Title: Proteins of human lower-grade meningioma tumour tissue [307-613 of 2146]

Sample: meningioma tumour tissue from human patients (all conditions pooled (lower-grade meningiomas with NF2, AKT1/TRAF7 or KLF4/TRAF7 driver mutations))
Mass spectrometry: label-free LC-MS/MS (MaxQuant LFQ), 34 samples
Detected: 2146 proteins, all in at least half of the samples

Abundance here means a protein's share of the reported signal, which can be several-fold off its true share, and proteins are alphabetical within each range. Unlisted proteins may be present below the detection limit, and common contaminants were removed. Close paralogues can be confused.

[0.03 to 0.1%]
A0A1W2PNV4 (Actin-related protein 2/3 complex subunit 1A); ACADVL (Very long-chain specific acyl-CoA dehydrogenase, mitochondrial); AK3 (GTP:AMP phosphotransferase AK3, mitochondrial); ALDH3A2 (Aldehyde dehydrogenase family 3 member A2); ANXA7 (Annexin A7); AP2A1 (AP-2 complex subunit alpha-1); ARPC5 (Actin-related protein 2/3 complex subunit 5); ATP1B3 (Sodium/potassium-transporting ATPase subunit beta-3); CA2 (Carbonic anhydrase 2); CALD1 (Caldesmon); CBR1 (Carbonyl reductase [NADPH] 1); CCT3 (T-complex protein 1 subunit gamma); CCT4 (T-complex protein 1 subunit delta); CKB (Creatine kinase B-type); CLIC4 (Chloride intracellular channel protein 4); CRYZ (Quinone oxidoreductase); DDT/DDTL (D-dopachrome decarboxylase); DLD (Dihydrolipoyl dehydrogenase, mitochondrial); EEF1D (Elongation factor 1-delta); ERP29 (Endoplasmic reticulum resident protein 29); ESYT1 (Extended synaptotagmin-1); FABP5 (Fatty acid-binding protein 5); FASN (Fatty acid synthase); HNRNPC (Heterogeneous nuclear ribonucleoproteins C1/C2); HP1BP3 (Heterochromatin protein 1-binding protein 3); I1SRC5 (UBE2L3/KRAS fusion protein).
ILF3 (Interleukin enhancer-binding factor 3); IMMT (MICOS complex subunit MIC60); LGALS3BP (Galectin-3-binding protein); LUM (Lumican); MACROH2A1 (Core histone macro-H2A.1); MARCKS (Myristoylated alanine-rich C-kinase substrate); MYL6 (Myosin light polypeptide 6); NAMPT (Nicotinamide phosphoribosyltransferase); NIPSNAP3A (Protein NipSnap homolog 3A); NPM1 (Nucleophosmin); PPA1 (Inorganic pyrophosphatase); PSMA4 (Proteasome subunit alpha type-4); PSMA5 (Proteasome subunit alpha type-5); PSMB1 (Proteasome subunit beta type-1); PSME1 (Proteasome activator complex subunit 1); RNPEP (Aminopeptidase B); RPL18 (Large ribosomal subunit protein eL18); RPL22 (Large ribosomal subunit protein eL22); RPL27 (Large ribosomal subunit protein eL27); RPL5 (Large ribosomal subunit protein uL18); RPS16 (Small ribosomal subunit protein uS9); RRBP1 (Ribosome-binding protein 1); SERPINB6 (Serpin B6); SET (cDNA, FLJ96345, Homo sapiens SET translocation (myeloid leukemia-associated) (SET),mRNA); SFN (14-3-3 protein sigma); SLC25A6 (ADP/ATP translocase 3).
SND1 (Staphylococcal nuclease domain-containing protein 1); SQOR (Sulfide:quinone oxidoreductase, mitochondrial); STIP1 (Stress-induced-phosphoprotein 1); THY1 (Thy-1 membrane glycoprotein); TLN2 (Talin-2); TTN (Titin); TUBB8 (Tubulin beta-8 chain); UQCRC1 (Cytochrome b-c1 complex subunit 1, mitochondrial); UQCRC2 (Cytochrome b-c1 complex subunit 2, mitochondrial); USP5 (Ubiquitin carboxyl-terminal hydrolase 5); YWHAQ (14-3-3 protein theta).

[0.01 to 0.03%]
ACLY (ATP-citrate synthase); ACO1 (Cytoplasmic aconitate hydratase); ACO2 (Aconitate hydratase, mitochondrial); ACTA2/ACTG2 (Actin, aortic smooth muscle); ACTR1A (Alpha-centractin); ADH5 (Alcohol dehydrogenase class-3); AGL (Glycogen debranching enzyme); AIFM1 (Apoptosis-inducing factor 1, mitochondrial); AK2 (Adenylate kinase 2, mitochondrial); ALDH6A1 (Methylmalonate-semialdehyde/malonate-semialdehyde dehydrogenase [acylating], mitochondrial); ANPEP (Aminopeptidase N); APEH (Acylamino-acid-releasing enzyme); APEX1 (DNA repair nuclease/redox regulator APEX1); APMAP (Adipocyte plasma membrane-associated protein); APOB (Apolipoprotein B (Including Ag(X) antigen)); APOH (Beta-2-glycoprotein 1); APRT (Adenine phosphoribosyltransferase); ARHGAP1 (Rho GTPase-activating protein 1); ARL8B (ADP-ribosylation factor-like protein 8B); ATIC (Bifunctional purine biosynthesis protein ATIC); ATP2A2 (Sarcoplasmic/endoplasmic reticulum calcium ATPase 2).
ATP5ME (ATP synthase F(0) complex subunit e, mitochondrial); ATP5MG (ATP synthase F(0) complex subunit g, mitochondrial); ATP5PB (ATP synthase peripheral stalk subunit b, mitochondrial); ATP6V1A (V-type proton ATPase catalytic subunit A); B2M (Beta-2-microglobulin); BANF1 (Barrier-to-autointegration factor); BCAP31 (B-cell receptor-associated protein 31); BLVRB (Flavin reductase (NADPH)); C4B (Complement C4-B); CACYBP (Calcyclin-binding protein); CAPZA2 (F-actin-capping protein subunit alpha-2); CAVIN1 (Caveolae-associated protein 1); CCT5 (T-complex protein 1 subunit epsilon); CCT6A (T-complex protein 1 subunit zeta); CCT7 (T-complex protein 1 subunit eta); CD44 (CD44 antigen); CD47 (Leukocyte surface antigen CD47); CD81 (CD81 antigen); CFH (Complement factor H); CISD1 (CDGSH iron-sulfur domain-containing protein 1); CMBL (Carboxymethylenebutenolidase homolog).
CMPK1 (UMP-CMP kinase); CNN3 (Calponin-3); COL14A1 (Collagen alpha-1(XIV) chain); COL1A1 (Collagen alpha-1(I) chain); COL1A2 (Collagen alpha-2(I) chain); COL6A2 (Collagen alpha-2(VI) chain); COPB1 (Coatomer subunit beta); COPB2 (Coatomer subunit beta'); COPG1 (Coatomer subunit gamma-1); COTL1 (Coactosin-like protein); CP (Ceruloplasmin); CRABP2 (Cellular retinoic acid-binding protein 2); CS (Citrate synthase, mitochondrial); CSRP1 (Cysteine and glycine-rich protein 1); CTNNB1 (Catenin beta-1); CYB5A (Cytochrome b5); CYB5R1 (NADH-cytochrome b5 reductase 1); CZIB (CXXC motif containing zinc binding protein); DCN (Decorin); DCTN2 (Dynactin subunit 2); DDB1 (DNA damage-binding protein 1).
DDOST (Dolichyl-diphosphooligosaccharide--protein glycosyltransferase 48 kDa subunit); DDX1 (ATP-dependent RNA helicase DDX1); DECR1 (2,4-dienoyl-CoA reductase [(3E)-enoyl-CoA-producing], mitochondrial); DHX9 (ATP-dependent RNA helicase A); DNPH1 (5-hydroxymethyl-dUMP N-hydrolase); DYNLL1 (Dynein light chain 1, cytoplasmic); ECHS1 (Enoyl-CoA hydratase, mitochondrial); ECI1 (Enoyl-CoA delta isomerase 1, mitochondrial); EEF1G (Elongation factor 1-gamma); EIF3A (Eukaryotic translation initiation factor 3 subunit A); EIF4A2 (Eukaryotic initiation factor 4A-II); ERGIC1 (Endoplasmic reticulum-Golgi intermediate compartment protein 1); ERLIN2 (Erlin-2); ERP44 (Endoplasmic reticulum resident protein 44); ETFA (Electron transfer flavoprotein subunit alpha, mitochondrial); ETFB (Electron transfer flavoprotein subunit beta); F13A1 (Coagulation factor XIII A chain); FBLN1 (Fibulin-1); FGG (Fibrinogen gamma chain); FTH1 (Ferritin heavy chain); G6PD (Glucose-6-phosphate 1-dehydrogenase).
GMDS (GDP-mannose 4,6 dehydratase); GMFB (Glia maturation factor beta); GNA11 (Guanine nucleotide-binding protein subunit alpha-11); GNB2 (Guanine nucleotide-binding protein G(I)/G(S)/G(T) subunit beta-2); GOT2 (Aspartate aminotransferase, mitochondrial); GSR (Glutathione reductase, mitochondrial); GYG1 (Glycogenin-1); H1-5 (Histone H1.5); HADH (Hydroxyacyl-coenzyme A dehydrogenase, mitochondrial); HCFC1 (Host cell factor 1); HEL-S-273 (Epididymis secretory protein Li 273); HINT1 (Adenosine 5'-monophosphoramidase HINT1); HLA-A (HLA class I histocompatibility antigen, A alpha chain); HLA-DRA (HLA class II histocompatibility antigen, DR alpha chain); HNRNPAB (Heterogeneous nuclear ribonucleoprotein A/B); HNRNPR (Heterogeneous nuclear ribonucleoprotein R); HSD17B10 (3-hydroxyacyl-CoA dehydrogenase type-2); HSD17B12 (Very-long-chain 3-oxoacyl-CoA reductase); HSP90AB2P (Putative heat shock protein HSP 90-beta 2); ILF2 (Interleukin enhancer-binding factor 2); IPO5 (Importin-5).
ISYNA1 (Inositol-3-phosphate synthase 1); ITGA1 (Integrin alpha-1); ITGA5 (Integrin alpha-5); ITGAV (Integrin alpha-V); KCTD12 (BTB/POZ domain-containing protein KCTD12); KHSRP (Far upstream element-binding protein 2); KTN1 (Kinectin); LAMB2 (Laminin subunit beta-2); LAMP1 (Lysosome-associated membrane glycoprotein 1); LIN7C (Protein lin-7 homolog C); LMAN2 (Vesicular integral-membrane protein VIP36); MAPK1 (Mitogen-activated protein kinase 1); MAPRE1 (Microtubule-associated protein RP/EB family member 1); MATR3 (Matrin-3); MGST3 (Glutathione S-transferase 3, mitochondrial); MTHFD1 (C-1-tetrahydrofolate synthase, cytoplasmic); MYDGF (Myeloid-derived growth factor); MYO1C (Unconventional myosin-Ic); NAGK (N-acetyl-D-glucosamine kinase); NANS (N-acetylneuraminate-9-phosphate synthase); NAP1L4 (Nucleosome assembly protein 1-like 4).
NAPA (Alpha-soluble NSF attachment protein); NAXE (NAD(P)H-hydrate epimerase); NDUFA8 (NADH dehydrogenase [ubiquinone] 1 alpha subcomplex subunit 8); NDUFS1 (NADH-ubiquinone oxidoreductase 75 kDa subunit, mitochondrial); NDUFS3 (NADH dehydrogenase [ubiquinone] iron-sulfur protein 3, mitochondrial); NIPSNAP2 (Protein NipSnap homolog 2); NPTN (Neuroplastin); NQO1 (NAD(P)H dehydrogenase [quinone] 1); NSF (Vesicle-fusing ATPase); NUMA1 (Nuclear mitotic apparatus protein 1); OGDH (2-oxoglutarate dehydrogenase, mitochondrial); OGN (Mimecan); OLFML1 (Olfactomedin-like protein 1); PABPC1 (Polyadenylate-binding protein 1); PCBP2 (Poly(rC)-binding protein 2); PCYOX1 (Prenylcysteine oxidase 1); PEA15 (Astrocytic phosphoprotein PEA-15); PFKL (ATP-dependent 6-phosphofructokinase, liver type); PFKM (ATP-dependent 6-phosphofructokinase, muscle type); PFN2 (Profilin); PGRMC2 (Membrane-associated progesterone receptor component 2).
PLXNB2 (Plexin-B2); PNPO (Pyridoxine-5'-phosphate oxidase); PPP1CB (Serine/threonine-protein phosphatase PP1-beta catalytic subunit); PRDX3 (Thioredoxin-dependent peroxide reductase, mitochondrial); PRDX4 (Peroxiredoxin-4); PRKAR2A (cAMP-dependent protein kinase type II-alpha regulatory subunit); PSMA1 (Proteasome subunit alpha type-1); PSMA2 (Proteasome subunit alpha type-2); PSMA3 (Proteasome subunit alpha type-3); PSMB3 (Proteasome subunit beta type-3); PSMB5 (Proteasome subunit beta type-5); PSMB6 (Proteasome subunit beta type-6); PSMB8 (Proteasome subunit beta type-8); PSMD1 (26S proteasome non-ATPase regulatory subunit 1); PSMD2 (26S proteasome non-ATPase regulatory subunit 2); PTBP1 (Polypyrimidine tract-binding protein 1); PTGFRN (Prostaglandin F2 receptor negative regulator); PTPA (Serine/threonine-protein phosphatase 2A activator); PURA (Transcriptional activator protein Pur-alpha); PYGL (Glycogen phosphorylase, liver form); RAB10 (Ras-related protein Rab-10).
RAB1B (Ras-related protein Rab-1B); RAB2A (Ras-related protein Rab-2A); RAB5A (Ras-related protein Rab-5A); RDX (Radixin); RER1 (Protein RER1); RPL12 (Large ribosomal subunit protein uL11); RPL13 (Large ribosomal subunit protein eL13); RPL23A (Large ribosomal subunit protein uL23); RPL27A (Large ribosomal subunit protein uL15); RPL3 (Large ribosomal subunit protein uL3); RPL4 (Large ribosomal subunit protein uL4); RPL6 (Large ribosomal subunit protein eL6); RPL7 (Large ribosomal subunit protein uL30); RPL7A (Large ribosomal subunit protein eL8); RPL8 (Large ribosomal subunit protein uL2); RPL9 (Large ribosomal subunit protein uL6); RPLP0 (Large ribosomal subunit protein uL10); RPN2 (Dolichyl-diphosphooligosaccharide--protein glycosyltransferase subunit 2); RPS10-NUDT3 (RPS10-NUDT3 readthrough); RPS12 (Small ribosomal subunit protein eS12); RPS13 (Small ribosomal subunit protein uS15).
RPS14 (Small ribosomal subunit protein uS11); RPS17 (Small ribosomal subunit protein eS17); RPS19 (Small ribosomal subunit protein eS19); RPS2 (Small ribosomal subunit protein uS5); RPS25 (Small ribosomal subunit protein eS25); RPS28 (Small ribosomal subunit protein eS28); RPS3A (Small ribosomal subunit protein eS1); RPS7 (Small ribosomal subunit protein eS7); RPS9 (Small ribosomal subunit protein uS4); RRAS (Ras-related protein R-Ras); SAR1A (Small COPII coat GTPase SAR1A); SARS1 (Serine--tRNA ligase, cytoplasmic); SCARB2 (Lysosome membrane protein 2); SDC2 (Syndecan-2); SDHA (Succinate dehydrogenase [ubiquinone] flavoprotein subunit, mitochondrial); SEPTIN11 (Septin-11); SEPTIN2 (Septin-2); SERPINA3 (Alpha-1-antichymotrypsin); SERPINC1 (Antithrombin-III); SERPINF1 (Pigment epithelium-derived factor); SH3BGRL3 (SH3 domain-binding glutamic acid-rich-like protein 3).
SLC25A1 (Tricarboxylate transport protein, mitochondrial); SLC25A5 (ADP/ATP translocase 2); SLC26A2 (Sulfate transporter); SLC4A4 (Electrogenic sodium bicarbonate cotransporter 1); SMNDC1 (Survival of motor neuron-related-splicing factor 30); SNX1 (Sorting nexin-1); SNX2 (Sorting nexin-2); SNX3 (Sorting nexin-3); SRPRB (Signal recognition particle receptor subunit beta); SSB (Lupus La protein); SSR4 (Translocon-associated protein subunit delta); TBCA (Tubulin-specific chaperone A); TCP1 (T-complex protein 1 subunit alpha); TFG (Protein TFG); TGFBI (Transforming growth factor-beta-induced protein ig-h3); TJP1 (Tight junction protein 1); TMED7 (Transmembrane emp24 domain-containing protein 7); TMEM43 (Transmembrane protein 43); TNXB (Tenascin-X); TPD52L2 (Tumor protein D54); TPR (Nucleoprotein TPR).
TPT1 (Translationally-controlled tumor protein); TXN (Thioredoxin); TXNDC17 (Thioredoxin domain-containing protein 17); UBE2I (SUMO-conjugating enzyme UBC9); UQCRB (Cytochrome b-c1 complex subunit 7); USO1 (General vesicular transport factor p115); VAPA (Vesicle-associated membrane protein-associated protein A); VARS1 (Valine--tRNA ligase); VCAN (Versican core protein); VPS13C (Intermembrane lipid transfer protein VPS13C); VPS35 (Vacuolar protein sorting-associated protein 35); WARS1 (Tryptophan--tRNA ligase, cytoplasmic); XRCC5 (X-ray repair cross-complementing protein 5).